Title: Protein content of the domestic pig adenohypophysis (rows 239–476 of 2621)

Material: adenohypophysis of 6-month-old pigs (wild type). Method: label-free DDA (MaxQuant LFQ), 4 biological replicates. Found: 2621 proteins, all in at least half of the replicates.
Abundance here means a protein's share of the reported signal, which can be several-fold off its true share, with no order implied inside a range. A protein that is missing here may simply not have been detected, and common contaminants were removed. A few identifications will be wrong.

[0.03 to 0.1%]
id	protein
AKR1B1	Aldo-keto reductase family 1 member B1
COPB1	Coatomer subunit beta
DCTN1	Dynactin subunit 1
EEF1B	Elongation factor 1-beta
FBN1	Fibrillin-1
GLUD1	Glutamate dehydrogenase 1, mitochondrial
MYL9	Myosin regulatory light polypeptide 9
NP_001033089	peptidyl-prolyl cis-trans isomerase FKBP1A
NP_001038067	cystatin-C precursor
NP_001041537	ADP-ribosylation factor 4
NP_001108627	glutathione peroxidase 3 precursor
NP_001123430	antithrombin-III precursor
NP_001131091	40S ribosomal protein S3a
NP_001157479	isocitrate dehydrogenase
NP_001157984	phosphate carrier protein, mitochondrial
NP_001163993	T-complex protein 1 subunit eta
NP_001182266	peptidyl-prolyl cis-trans isomerase FKBP4
NP_001189469	transmembrane emp24 domain-containing protein 7 precursor
NP_001230406	26S proteasome non-ATPase regulatory subunit 2
NP_001230581	proteasome subunit alpha type-7
NP_001231072	sorcin isoform 2
NP_001231230	importin-5
NP_001231313	alpha-soluble NSF attachment protein
NP_001231332	electron transfer flavoprotein subunit alpha, mitochondrial
NP_001231568	histidine-rich glycoprotein precursor
NP_001231584	mesencephalic astrocyte-derived neurotrophic factor precursor
NP_001231613	ATP synthase subunit d, mitochondrial
NP_001231864	transaldolase
NP_001258644	laminin subunit gamma-1 precursor
NP_001335901	trifunctional enzyme subunit beta, mitochondrial
NP_999309	peroxiredoxin-5, mitochondrial
PLG	Plasminogen
PTBP1	Polypyrimidine tract-binding protein 1
RAB27A	Ras-related protein Rab-27A
RAB3A	Ras-related protein Rab-3A
RPLP1	Large ribosomal subunit protein P1
RPS12	Small ribosomal subunit protein eS12
RTCB	RNA-splicing ligase RtcB homolog
VCL	Vinculin
XP_001925115	inorganic pyrophosphatase
XP_001925819	ubiquitin carboxyl-terminal hydrolase 5 isoform X3
XP_001925937	26S proteasome non-ATPase regulatory subunit 1
XP_001926746	transmembrane emp24 domain-containing protein 10
XP_001927782	polyadenylate-binding protein 1
XP_001929678	selenium-binding protein 1 isoform X3
XP_003122699	DNA damage-binding protein 1
XP_003125148	T-complex protein 1 subunit delta
XP_003126898	synaptic vesicle membrane protein VAT-1 homolog-like
XP_003131575	puromycin-sensitive aminopeptidase
XP_003133314	aspartate--tRNA ligase, cytoplasmic isoform X1
XP_003134235	acid ceramidase
XP_003353842	stress-induced-phosphoprotein 1
XP_003355965	flavin reductase (NADPH)
XP_003357019	vitamin D-binding protein
XP_003357366	coatomer subunit delta
XP_003483773	microtubule-associated protein 2 isoform X1
XP_005653330	xaa-Pro dipeptidase
XP_005657046	fructose-bisphosphate aldolase C isoform X1
XP_005657832	septin-7 isoform X5
XP_005660429	alpha-1-acid glycoprotein isoform X2
XP_005660499	60S ribosomal protein L12
XP_005661752	stress-70 protein, mitochondrial
XP_005662547	glutamine--fructose-6-phosphate aminotransferase
XP_005663466	interleukin enhancer-binding factor 2
XP_005667153	ras-related protein Rab-6A isoform X3
XP_005668860	V-type proton ATPase 116 kDa subunit a isoform X5
XP_005668988	nucleoside diphosphate kinase A isoform X1
XP_005674061	B-cell receptor-associated protein 31 isoform X2
XP_013833856	serpin A3-5
XP_013839353	poly(rC)-binding protein 2 isoform X24
XP_013849669	neuroblast differentiation-associated protein AHNAK
XP_013850661	transcriptional activator protein Pur-alpha
XP_013854105	reticulocalbin-3
XP_020918085	nuclear mitotic apparatus protein 1 isoform X2
XP_020919974	bifunctional glutamate/proline--tRNA ligase isoform X2
XP_020920725	ATP-dependent 6-phosphofructokinase, platelet type
XP_020920877	FRAS1-related extracellular matrix protein 2
XP_020921804	AP-2 complex subunit beta isoform X2
XP_020922814	collagen alpha-1(I) chain isoform X3
XP_020922930	dynein light chain 2, cytoplasmic
XP_020923522	myosin-10
XP_020924181	transforming protein RhoA isoform X1
XP_020924205	guanine nucleotide-binding protein G(i) subunit alpha-2 isoform X1
XP_020924815	calcium-dependent secretion activator 1 isoform X31
XP_020925076	coatomer subunit gamma-1
XP_020927169	ATP-dependent 6-phosphofructokinase, liver type
XP_020929556	heterogeneous nuclear ribonucleoprotein F
XP_020931400	collagen alpha-3(VI) chain
XP_020932809	guanine nucleotide-binding protein G(s) subunit alpha isoform X1
XP_020933877	laminin subunit alpha-5 isoform X2
XP_020934043	core histone macro-H2A.1 isoform X4
XP_020934820	receptor-type tyrosine-protein phosphatase N2 isoform X1
XP_020936397	filamin-A isoform X10
XP_020936462	cullin-4B isoform X2
XP_020939646	far upstream element-binding protein 2 isoform X2
XP_020941908	guanine nucleotide-binding protein G(I)/G(S)/G(T) subunit beta-2
XP_020943481	ATP-dependent RNA helicase DDX1
XP_020946556	protein canopy homolog 2 isoform X1
XP_020949047	phospholipase D3 isoform X1
XP_020949232	phosphoglucomutase-1 isoform X2
XP_020950257	retinal dehydrogenase 2 isoform X1
XP_020950836	agrin isoform X1
XP_020952092	far upstream element-binding protein 1 isoform X11
XP_020954119	N(G),N(G)-dimethylarginine dimethylaminohydrolase 2
XP_020954121	chloride intracellular channel protein 1
XP_020955331	serpin A3-8
XP_020957468	protein transport protein Sec31A isoform X1

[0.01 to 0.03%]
gene or accession	name
ATP1B1	Sodium/potassium-transporting ATPase subunit beta-1
ATP5PO	ATP synthase peripheral stalk subunit OSCP, mitochondrial
CAPZB	F-actin-capping protein subunit beta
CFB	Complement factor B
CS	Citrate synthase, mitochondrial
CTSB	Cathepsin B
CYB5A	Cytochrome b5
DBI	Acyl-CoA-binding protein
DCTN2	Dynactin subunit 2
DDOST	Dolichyl-diphosphooligosaccharide--protein glycosyltransferase 48 kDa subunit
DHDH	Trans-1,2-dihydrobenzene-1,2-diol dehydrogenase
DLD	Dihydrolipoyl dehydrogenase, mitochondrial
HPRT1	Hypoxanthine-guanine phosphoribosyltransferase
IDH3A	Isocitrate dehydrogenase [NAD] subunit alpha, mitochondrial
NP_001001867	galectin-1
NP_001034835	fatty acid-binding protein, epidermal
NP_001038043	granulins precursor
NP_001106165	heterogeneous nuclear ribonucleoprotein A/B
NP_001107756	60S ribosomal protein L5
NP_001127815	actin-related protein 3
NP_001132944	proteasome subunit alpha type-6
NP_001172061	leukotriene A-4 hydrolase
NP_001172092	enhancer of rudimentary homolog
NP_001177123	V-type proton ATPase subunit G 1
NP_001182263	ELAV-like protein 1
NP_001229990	alpha-actinin-1
NP_001230413	neutral cholesterol ester hydrolase 1
NP_001230432	adipogenesis regulatory factor
NP_001231061	serpin H1 precursor
NP_001231086	peptidyl-prolyl cis-trans isomerase FKBP3
NP_001231205	thioredoxin-like protein 1
NP_001231271	omega-amidase NIT2
NP_001231384	proteasome subunit beta type-4
NP_001231460	thioredoxin-dependent peroxide reductase, mitochondrial
NP_001231560	cytoskeleton-associated protein 4
NP_001231762	alcohol dehydrogenase class-3
NP_001231937	26S protease regulatory subunit 7
NP_001240850	mannose-6-phosphate isomerase
NP_001302675	carbonyl reductase
NP_001302729	toll-interacting protein
NP_999472	10 kDa heat shock protein, mitochondrial
NP_999514	pyruvate carboxylase, mitochondrial
PAFAH1B1	Platelet-activating factor acetylhydrolase IB subunit alpha
PGM3	Phosphoacetylglucosamine mutase
PPP1CB	Serine/threonine-protein phosphatase PP1-beta catalytic subunit
PSME1	Proteasome activator complex subunit 1
RAB14	Ras-related protein Rab-14
RAB1B	Ras-related protein Rab-1B
RBP4	Retinol-binding protein 4
RPS17	Small ribosomal subunit protein eS17
RPS20	Small ribosomal subunit protein uS10
RPS21	Small ribosomal subunit protein eS21
SAR1A	Small COPII coat GTPase SAR1A
SRSF1	Serine/arginine-rich splicing factor 1
STMN1	Stathmin
XP_001924678	hepatoma-derived growth factor isoform X2
XP_001926664	cytochrome b-c1 complex subunit 1, mitochondrial isoform X4
XP_001927122	adipocyte plasma membrane-associated protein
XP_001927404	peroxiredoxin-4 isoform X1
XP_001928377	eukaryotic translation initiation factor 3 subunit A
XP_001928729	malectin
XP_001928782	26S protease regulatory subunit 10B
XP_001928912	alpha-centractin
XP_003121807	acidic leucine-rich nuclear phosphoprotein 32 family member A
XP_003123013	proteasome subunit alpha type-1
XP_003124114	dihydropyrimidinase-related protein 3
XP_003124563	elongation factor Tu, mitochondrial
XP_003124603	cytochrome b-c1 complex subunit 2, mitochondrial
XP_003126641	V-type proton ATPase subunit E 1
XP_003126994	V-type proton ATPase subunit d 1
XP_003127605	6-phosphogluconate dehydrogenase, decarboxylating
XP_003128180	alpha-1B-glycoprotein
XP_003128958	phosphoglucomutase-2
XP_003130317	laminin subunit beta-1
XP_003133717	receptor-type tyrosine-protein phosphatase-like N
XP_003135175	3-hydroxyacyl-CoA dehydrogenase type-2 isoform X1
XP_003354522	procollagen C-endopeptidase enhancer 1
XP_003354827	prenylcysteine oxidase 1
XP_003356047	protein arginine N-methyltransferase 1 isoform X2
XP_003359054	ES1 protein homolog, mitochondrial
XP_005652838	mitochondrial glutamate carrier 1
XP_005654813	glucosidase 2 subunit beta isoform X1
XP_005660840	heterogeneous nuclear ribonucleoprotein U-like protein 2
XP_005661542	soluble lamin-associated protein of 75 kDa isoform X2
XP_005662019	14-3-3 protein gamma
XP_005662598	reticulon-4 isoform X3
XP_005663205	4-trimethylaminobutyraldehyde dehydrogenase isoform X1
XP_005664319	ubiquitin-conjugating enzyme E2 N
XP_005664408	Golgi apparatus protein 1
XP_005666094	exportin-5
XP_005667358	acetyl-CoA acetyltransferase, mitochondrial isoform X1
XP_005669550	microtubule-associated protein 4 isoform X18
XP_005671204	annexin A11 isoform X2
XP_005672173	NADH-ubiquinone oxidoreductase 75 kDa subunit, mitochondrial
XP_013835617	glyoxalase domain-containing protein 4
XP_013840158	brain acid soluble protein 1
XP_013843758	proliferation-associated protein 2G4 isoform X1
XP_013845109	sulfhydryl oxidase 1
XP_013853164	ras-related protein Rap-1b
XP_020918145	cytosolic non-specific dipeptidase isoform X1
XP_020919982	3(2),5-bisphosphate nucleotidase 1 isoform X4
XP_020920661	ATP synthase subunit gamma, mitochondrial isoform X1
XP_020921685	ATP-citrate synthase isoform X1
XP_020923109	26S proteasome non-ATPase regulatory subunit 11
XP_020924225	catenin beta-1 isoform X1
XP_020924979	protein SEC13 homolog
XP_020925095	ras-related protein Rab-7a isoform X1
XP_020926223	protein TFG isoform X4
XP_020927281	programmed cell death 6-interacting protein isoform X2
XP_020927726	protein SET isoform X3
XP_020928870	testican-2
XP_020929836	nesprin-2 isoform X5
XP_020929865	testican-3 isoform X1
XP_020930925	vigilin
XP_020931600	UDP-glucose:glycoprotein glucosyltransferase 1 isoform X1
XP_020932929	protein transport protein Sec23B isoform X1
XP_020935071	RNA-binding motif protein, X chromosome isoform X1
XP_020937147	target of Myb protein 1 isoform X3
XP_020940210	peptidyl-glycine alpha-amidating monooxygenase isoform X1
XP_020941349	kinectin isoform X6
XP_020942455	40S ribosomal protein S2
XP_020944159	tumor protein D52 isoform X5
XP_020945467	protein S100-A1 isoform X2
XP_020948195	contactin-1 isoform X1
XP_020949450	alanine--tRNA ligase, cytoplasmic
XP_020950419	AP-2 complex subunit alpha-1 isoform X2
XP_020953003	transcription intermediary factor 1-beta isoform X1
XP_020955529	protein ERGIC-53
XP_020955819	thioredoxin domain-containing protein 5
XP_020956360	protein transport protein Sec24D
XP_020956643	dihydropyrimidinase-related protein 1 isoform X2